# Felis catus Collagen type VI alpha 3 chain (COL6A3)

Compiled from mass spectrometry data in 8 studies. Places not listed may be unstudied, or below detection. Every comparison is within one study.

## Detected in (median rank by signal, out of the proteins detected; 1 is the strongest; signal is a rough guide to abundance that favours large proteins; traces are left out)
renal medulla | #32 of 2400 (1 study)
connective tissue | #81 of 1800 (1 study)
renal cortex | #100 of 2600 (1 study)
blood serum | #180 of 1600 (1 study)
urine | #65 of 200 (1 study)
heart | #110 of 530 (1 study)
adipose tissue | #130 of 350 (1 study)
oocytes | #610 of 3200 (1 study)
brain | #530 of 1300 (1 study)
skeletal muscle | #910 of 2100 (1 study)

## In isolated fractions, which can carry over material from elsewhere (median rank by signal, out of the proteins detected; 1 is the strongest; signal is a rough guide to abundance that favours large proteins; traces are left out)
kidney, amyloid fibril extract | #2 of 390 (1 study)